# Myofibrillar fraction of gastrocnemius muscle from saline-injected male CD2F1 mice [1-179 of 1074]

Gastrocnemius muscle from healthy male CD2F1 mice, injected with saline as controls for a tumour-induced cachexia model, was split into a soluble sarcoplasmic extract and an insoluble pellet. This page covers the pellet, resolubilized in 8 M urea, which is enriched in contractile and structural proteins. Proteins were measured by label-free shotgun proteomics.

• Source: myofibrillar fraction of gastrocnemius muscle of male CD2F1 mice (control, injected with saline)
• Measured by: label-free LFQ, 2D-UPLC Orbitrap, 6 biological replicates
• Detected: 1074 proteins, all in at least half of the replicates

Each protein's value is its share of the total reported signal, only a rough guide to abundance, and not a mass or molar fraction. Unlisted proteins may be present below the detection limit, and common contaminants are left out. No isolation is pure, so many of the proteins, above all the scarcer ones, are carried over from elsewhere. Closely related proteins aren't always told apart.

1. Myh4, Myosin-4 [27%, usual location: cytoplasm and myofibril]
2. Ttn, Titin [17%, usual location: cytoplasm and nucleus]
3. Acta1, Actin, alpha skeletal muscle [5.4%, usual location: cytoplasm and cytoskeleton]
4. Myl1, Myosin light chain 1/3, skeletal muscle isoform [3.8%]
5. Tpm1, Tropomyosin alpha-1 chain [3.8%, usual location: cytoplasm and cytoskeleton]
6. Myl11, Myosin regulatory light chain 11 [3.1%]
7. Atp2a1, Sarcoplasmic/endoplasmic reticulum calcium ATPase 1 [2.9%, usual location: endoplasmic reticulum and sarcoplasmic reticulum membrane]
8. Actn3, Alpha-actinin-3 [2.8%]
9. Myh1, Myosin-1 [2.1%, usual location: cytoplasm and myofibril]
10. Mybpc2, Myosin-binding protein C, fast-type [2%]
11. Pygm, Glycogen phosphorylase, muscle form [1.6%]
12. Ckm, Creatine kinase M-type [1.6%, usual location: cytoplasm]
13. Aldoa, Fructose-bisphosphate aldolase A [1.1%, usual location: cytoplasm and myofibril]
14. Myh7, Myosin-7 [0.86%, usual location: cytoplasm and myofibril]
15. Tnnc2, Troponin C, skeletal muscle [0.86%]
16. Casq1, Calsequestrin-1 [0.86%, usual location: endoplasmic reticulum and sarcoplasmic reticulum]
17. Actn2, Alpha-actinin-2 [0.84%, usual location: cytoplasm and myofibril]
18. Atp5f1b, ATP synthase F(1) complex catalytic subunit beta, mitochondrial [0.82%, usual location: mitochondrion]
19. Myh8, Myosin-8 [0.78%, usual location: cytoplasm and myofibril]
20. Myom1, Myomesin-1 [0.67%, usual location: cytoplasm and myofibril]
21. Tnnt3, Troponin T, fast skeletal muscle [0.65%]
22. Tpm2, Tropomyosin beta chain [0.59%, usual location: cytoplasm and cytoskeleton]
23. Gapdh, Glyceraldehyde-3-phosphate dehydrogenase [0.56%, usual location: cytoplasm and cytosol]
24. Atp5f1a, ATP synthase F(1) complex subunit alpha, mitochondrial [0.5%, usual location: mitochondrion and cell membrane]
25. Pvalb, Parvalbumin alpha [0.49%]
26. Ckmt2, Creatine kinase S-type, mitochondrial [0.43%, usual location: mitochondrion]
27. Tnni2, Troponin I, fast skeletal muscle [0.41%]
28. Myh3, Myosin-3 [0.39%, usual location: cytoplasm and myofibril]
29. Ryr1, Ryanodine receptor 1 [0.37%, usual location: sarcoplasmic reticulum membrane]
30. Slc25a4, ADP/ATP translocase 1 [0.34%, usual location: mitochondrion and membrane]
31. Des, Desmin [0.33%, usual location: cytoplasm and myofibril]
32. Ldb3, LIM domain-binding protein 3 [0.32%, usual location: cytoplasm and perinuclear region]
33. Plec, Plectin [0.31%, usual location: cytoplasm and cytoskeleton]
34. Atp2a3, Sarcoplasmic/endoplasmic reticulum calcium ATPase 3 [0.31%, usual location: endoplasmic reticulum and sarcoplasmic reticulum membrane]
35. Eno3, Beta-enolase [0.3%, usual location: cytoplasm]
36. Srl, Sarcalumenin [0.3%, usual location: sarcoplasmic reticulum lumen and sarcoplasmic reticulum membrane]
37. Pfkm, ATP-dependent 6-phosphofructokinase, muscle type [0.29%, usual location: cytoplasm and cell projection]
38. Flnc, Filamin-C [0.28%, usual location: cytoplasm and membrane]
39. Hbb-b1, Hemoglobin subunit beta-1 [0.27%]
40. Myoz1, Myozenin-1 [0.26%, usual location: nucleus and cell projection]
41. Hba, Hemoglobin subunit alpha [0.25%]
42. Mdh2, Malate dehydrogenase, mitochondrial [0.22%, usual location: mitochondrion]
43. Vdac1, Non-selective voltage-gated ion channel VDAC1 [0.22%, usual location: mitochondrion and cell membrane]
44. Aco2, Aconitate hydratase, mitochondrial [0.2%, usual location: mitochondrion]
45. Tpm3, Tropomyosin alpha-3 chain [0.19%, usual location: cytoplasm and cytoskeleton]
46. Alb, Albumin [0.18%, usual location: secreted]
47. Pkm, Pyruvate kinase PKM [0.18%, usual location: cytoplasm and nucleus]
48. Hspa8, Heat shock cognate 71 kDa protein [0.18%, usual location: cytoplasm and melanosome]
49. Uqcrc1, Cytochrome b-c1 complex subunit 1, mitochondrial [0.18%, usual location: mitochondrion]
50. Ampd1, AMP deaminase 1 [0.16%]
51. Obscn, Obscurin [0.14%, usual location: cytoplasm and myofibril]
52. Mybph, Myosin-binding protein H [0.14%]
53. Eno1, Alpha-enolase [0.13%, usual location: cytoplasm and cell membrane]
54. Eef1a2, Elongation factor 1-alpha 2 [0.12%, usual location: endoplasmic reticulum]
55. Pgam2, Phosphoglycerate mutase 2 [0.12%]
56. Hadha, Trifunctional enzyme subunit alpha, mitochondrial [0.12%, usual location: mitochondrion]
57. Ldha, L-lactate dehydrogenase A chain [0.12%, usual location: cytoplasm]
58. Mcts1, Malignant T-cell-amplified sequence 1 [0.12%, usual location: cytoplasm]
59. Myl3, Myosin light chain 3 [0.11%]
60. Ak1, Adenylate kinase isoenzyme 1 [0.11%, usual location: cytoplasm]
61. Pgk1, Phosphoglycerate kinase 1 [0.11%, usual location: cytoplasm and cytosol]
62. Pdlim7, PDZ and LIM domain protein 7 [0.11%, usual location: cytoplasm and cytoskeleton]
63. Uqcrc2, Cytochrome b-c1 complex subunit 2, mitochondrial [0.1%, usual location: mitochondrion]
64. Fhl1, Four and a half LIM domains protein 1 [0.1%, usual location: cytoplasm and nucleus]
65. Cox4i1, Cytochrome c oxidase subunit 4 isoform 1, mitochondrial [0.098%, usual location: mitochondrion]
66. Slc25a12, Electrogenic aspartate/glutamate antiporter SLC25A12, mitochondrial [0.094%, usual location: mitochondrion]
67. Myot, Myotilin [0.092%, usual location: cell membrane and sarcolemma]
68. H4c1, Histone H4 [0.091%, usual location: nucleus and chromosome]
69. Atp5pd, ATP synthase peripheral stalk subunit d, mitochondrial [0.089%, usual location: mitochondrion]
70. Myh7b, Myosin-7B [0.089%, usual location: membrane]
71. Cs, Citrate synthase, mitochondrial [0.087%, usual location: mitochondrion]
72. Hsp90ab1, Heat shock protein HSP 90-beta [0.085%, usual location: cytoplasm and melanosome]
73. Mpz, Myelin protein P0 [0.082%, usual location: cell membrane]
74. Sdha, Succinate dehydrogenase [ubiquinone] flavoprotein subunit, mitochondrial [0.076%, usual location: mitochondrion]
75. Cox5a, Cytochrome c oxidase subunit 5A, mitochondrial [0.073%, usual location: mitochondrion]
76. Smyd1, Histone-lysine N-methyltransferase Smyd1 [0.073%, usual location: cytoplasm and nucleus]
77. Pdlim5, PDZ and LIM domain protein 5 [0.072%, usual location: postsynaptic density and presynapse]
78. Klhl41, Kelch-like protein 41 [0.072%, usual location: cytoplasm and cytoskeleton]
79. Actg1/Actb, Actin, cytoplasmic 2 [0.072%, usual location: cytoplasm and cytoskeleton]
80. Atp5po, ATP synthase peripheral stalk subunit OSCP, mitochondrial [0.072%, usual location: mitochondrion]
81. Ndufs1, NADH-ubiquinone oxidoreductase 75 kDa subunit, mitochondrial [0.071%, usual location: mitochondrion]
82. Tpi1, Triosephosphate isomerase [0.07%, usual location: cytoplasm]
83. Ptpa, Serine/threonine-protein phosphatase 2A activator [0.067%, usual location: cytoplasm and nucleus]
84. Mtco2, Cytochrome c oxidase subunit 2 [0.067%, usual location: mitochondrion]
85. Capza2, F-actin-capping protein subunit alpha-2 [0.065%]
86. Ca3, Carbonic anhydrase 3 [0.065%, usual location: cytoplasm]
87. Ogdh, 2-oxoglutarate dehydrogenase complex component E1 [0.064%, usual location: mitochondrion and nucleus]
88. Pgm1, Phosphoglucomutase-1 [0.064%, usual location: cytoplasm]
89. Tubb4b, Tubulin beta-4B chain [0.063%, usual location: cytoplasm and cytoskeleton]
90. Col1a1, Collagen alpha-1(I) chain [0.063%, usual location: secreted and extracellular space]
91. Got2, Aspartate aminotransferase, mitochondrial [0.059%, usual location: mitochondrion and cell membrane]
92. Apobec2, C->U-editing enzyme APOBEC-2 [0.059%]
93. Idh3a, Isocitrate dehydrogenase [NAD] subunit alpha, mitochondrial [0.057%, usual location: mitochondrion]
94. Cox6b1, Cytochrome c oxidase subunit 6B1 [0.055%, usual location: mitochondrion]
95. Acaa2, 3-ketoacyl-CoA thiolase, mitochondrial [0.053%, usual location: mitochondrion]
96. Hist1h2bp/H2bc12/H2bc4/…, Histone H2B type 1-P [0.053%, usual location: nucleus and chromosome]
97. Capzb, F-actin-capping protein subunit beta [0.05%, usual location: cytoplasm and cytoskeleton]
98. Acsl1, Long-chain-fatty-acid--CoA ligase 1 [0.049%, usual location: mitochondrion and peroxisome]
99. H2ac20/Hist2h2aa1, Histone H2A type 2-C [0.049%, usual location: nucleus and chromosome]
100. Gpi, Glucose-6-phosphate isomerase [0.049%, usual location: cytoplasm and secreted]
101. Ndufv1, NADH dehydrogenase [ubiquinone] flavoprotein 1, mitochondrial [0.049%, usual location: mitochondrion]
102. Rtn2, Reticulon-2 [0.049%, usual location: endoplasmic reticulum and sarcoplasmic reticulum membrane]
103. Eef2, Elongation factor 2 [0.049%, usual location: cytoplasm and nucleus]
104. Ywhae, 14-3-3 protein epsilon [0.048%, usual location: nucleus and cytoplasm]
105. Acadvl, Very long-chain specific acyl-CoA dehydrogenase, mitochondrial [0.048%, usual location: mitochondrion]
106. Immt, MICOS complex subunit Mic60 [0.048%, usual location: mitochondrion]
107. Bin1, Myc box-dependent-interacting protein 1 [0.047%, usual location: nucleus and cytoplasm]
108. Tuba4a, Tubulin alpha-4A chain [0.046%, usual location: cytoplasm and cytoskeleton]
109. Naca, Nascent polypeptide-associated complex subunit alpha, muscle-specific form [0.046%, usual location: cytoplasm and nucleus]
110. Cyc1, Cytochrome c1, heme protein, mitochondrial [0.045%, usual location: mitochondrion]
111. Cycs, Cytochrome c, somatic [0.045%, usual location: mitochondrion]
112. Atp5pf, ATP synthase peripheral stalk subunit F6, mitochondrial [0.045%, usual location: mitochondrion]
113. Rps27a/Uba52/Ubb/…, Ubiquitin-ribosomal protein eS31 fusion protein [0.045%, usual location: cytoplasm and nucleus]
114. Ywhag, 14-3-3 protein gamma [0.044%, usual location: cytoplasm and cytosol]
115. Synpo2, Synaptopodin-2 [0.044%, usual location: nucleus and cytoplasm]
116. Acat1, Acetyl-CoA acetyltransferase, mitochondrial [0.043%, usual location: mitochondrion]
117. Gpd2, Glycerol-3-phosphate dehydrogenase, mitochondrial [0.042%, usual location: mitochondrion]
118. Hadhb, Trifunctional enzyme subunit beta, mitochondrial [0.042%, usual location: mitochondrion and endoplasmic reticulum]
119. Dmd, Dystrophin [0.04%, usual location: cell membrane and sarcolemma]
120. Mb, Myoglobin [0.04%, usual location: cytoplasm and sarcoplasm]
121. Atp5f1c, ATP synthase F(1) complex subunit gamma, mitochondrial [0.039%, usual location: mitochondrion]
122. Ndufa4, Cytochrome c oxidase subunit NDUFA4 [0.039%, usual location: mitochondrion]
123. Vcp, Transitional endoplasmic reticulum ATPase [0.039%, usual location: cytoplasm and cytosol]
124. Myl2, Myosin regulatory light chain 2, ventricular/cardiac muscle isoform [0.038%, usual location: cytoplasm and myofibril]
125. Ndufs3, NADH dehydrogenase [ubiquinone] iron-sulfur protein 3, mitochondrial [0.038%, usual location: mitochondrion]
126. Cpt1b, Carnitine O-palmitoyltransferase 1, muscle isoform [0.038%, usual location: mitochondrion]
127. Ndufs2, NADH dehydrogenase [ubiquinone] iron-sulfur protein 2, mitochondrial [0.038%, usual location: mitochondrion]
128. Atp1a2, Sodium/potassium-transporting ATPase subunit alpha-2 [0.037%, usual location: membrane and cell membrane]
129. Fmod, Fibromodulin [0.037%, usual location: secreted and extracellular space]
130. Cacna2d1, Voltage-dependent calcium channel subunit alpha-2/delta-1 [0.037%, usual location: membrane and cell membrane]
131. Adss1, Adenylosuccinate synthetase isozyme 1 [0.037%, usual location: cytoplasm and membrane]
132. Atp5pb, ATP synthase peripheral stalk subunit b, mitochondrial [0.036%, usual location: mitochondrion]
133. Vim, Vimentin [0.036%, usual location: cytoplasm and cytoskeleton]
134. Cox5b, Cytochrome c oxidase subunit 5B, mitochondrial [0.035%, usual location: mitochondrion]
135. Uqcrb, Cytochrome b-c1 complex subunit 7 [0.035%, usual location: mitochondrion]
136. Vdac3, Non-selective voltage-gated ion channel VDAC3 [0.035%, usual location: mitochondrion and membrane]
137. Calm1, Calmodulin [0.034%]
138. Ugp2, UTP--glucose-1-phosphate uridylyltransferase [0.033%, usual location: cytoplasm]
139. Trim72, Tripartite motif-containing protein 72 [0.032%, usual location: cell membrane and sarcolemma]
140. Actn1, Alpha-actinin-1 [0.032%, usual location: cytoplasm and cytoskeleton]
141. Cfl2, Cofilin-2 [0.032%, usual location: nucleus and cytoplasm]
142. Pdhb, Pyruvate dehydrogenase E1 component subunit beta, mitochondrial [0.032%, usual location: mitochondrion]
143. Uqcrfs1, Cytochrome b-c1 complex subunit Rieske, mitochondrial [0.031%, usual location: mitochondrion]
144. Slc25a3, Solute carrier family 25 member 3 [0.031%, usual location: mitochondrion]
145. Ndufa8, NADH dehydrogenase [ubiquinone] 1 alpha subcomplex subunit 8 [0.031%, usual location: mitochondrion]
146. Vdac2, Non-selective voltage-gated ion channel VDAC2 [0.031%, usual location: mitochondrion and membrane]
147. Pdlim3, PDZ and LIM domain protein 3 [0.031%, usual location: cytoplasm and myofibril]
148. Ndufa10, NADH dehydrogenase [ubiquinone] 1 alpha subcomplex subunit 10, mitochondrial [0.03%, usual location: mitochondrion]
149. Dcn, Decorin [0.03%, usual location: secreted and extracellular space]
150. Uqcrh, Cytochrome b-c1 complex subunit 6, mitochondrial [0.03%, usual location: mitochondrion]
151. Pdha1, Pyruvate dehydrogenase E1 component subunit alpha, somatic form, mitochondrial [0.029%, usual location: mitochondrion]
152. Crat, Carnitine O-acetyltransferase [0.029%, usual location: endoplasmic reticulum and peroxisome]
153. Ndufa9, NADH dehydrogenase [ubiquinone] 1 alpha subcomplex subunit 9, mitochondrial [0.029%, usual location: mitochondrion]
154. Lmna, Prelamin-A/C [0.028%, usual location: nucleus and nucleoplasm]
155. Vcl, Vinculin [0.028%, usual location: cell membrane and cell junction]
156. Tufm, Elongation factor Tu, mitochondrial [0.027%, usual location: mitochondrion]
157. Dlat, Dihydrolipoyllysine-residue acetyltransferase component of pyruvate dehydrogenase complex, mitochondrial [0.027%, usual location: mitochondrion]
158. Mdh1, Malate dehydrogenase, cytoplasmic [0.027%, usual location: cytoplasm and cytosol]
159. Tnnt1, Troponin T, slow skeletal muscle [0.027%]
160. Acadl, Long-chain specific acyl-CoA dehydrogenase, mitochondrial [0.026%, usual location: mitochondrion]
161. Sucla2, Succinate--CoA ligase [ADP-forming] subunit beta, mitochondrial [0.025%, usual location: mitochondrion]
162. Tmod4, Tropomodulin-4 [0.025%, usual location: cytoplasm and cytoskeleton]
163. Anxa6, Annexin A6 [0.025%, usual location: cytoplasm and melanosome]
164. Nipsnap2, Protein NipSnap homolog 2 [0.025%, usual location: mitochondrion and cytoplasm]
165. Ndufv2, NADH dehydrogenase [ubiquinone] flavoprotein 2, mitochondrial [0.025%, usual location: mitochondrion]
166. Dld, Dihydrolipoyl dehydrogenase, mitochondrial [0.024%, usual location: mitochondrion and nucleus]
167. Sdhb, Succinate dehydrogenase [ubiquinone] iron-sulfur subunit, mitochondrial [0.024%, usual location: mitochondrion]
168. Mtatp8, ATP synthase F(0) complex subunit 8 [0.023%, usual location: mitochondrion]
169. Ndufb10, NADH dehydrogenase [ubiquinone] 1 beta subcomplex subunit 10 [0.023%, usual location: mitochondrion]
170. Idh3g, Isocitrate dehydrogenase [NAD] subunit gamma 1, mitochondrial [0.023%, usual location: mitochondrion]
171. Synpo2l, Synaptopodin 2-like protein [0.023%, usual location: cytoplasm and cytoskeleton]
172. Slc25a11, Mitochondrial 2-oxoglutarate/malate carrier protein [0.023%, usual location: mitochondrion]
173. Synm, Synemin [0.023%, usual location: cytoplasm and cytoskeleton]
174. Cox7a1, Cytochrome c oxidase subunit 7A1, mitochondrial [0.023%, usual location: mitochondrion]
175. Myoz3, Myozenin-3 [0.023%, usual location: cytoplasm and myofibril]
176. Myom3, Myomesin-3 [0.022%, usual location: cytoplasm and myofibril]
177. Gpd1, Glycerol-3-phosphate dehydrogenase [NAD(+)], cytoplasmic [0.022%, usual location: cytoplasm]
178. Cox6a2, Cytochrome c oxidase subunit 6A2, mitochondrial [0.022%, usual location: mitochondrion]
179. Col6a1, Collagen alpha-1(VI) chain [0.022%, usual location: secreted and extracellular space]

Sarcomeric proteins lead the list: the fast myosin heavy chain Myh4, titin, skeletal actin, the fast myosin light chains and alpha-actinin-3. This fits a predominantly fast glycolytic muscle. Hemoglobin and albumin appear at modest levels because whole muscle contains blood.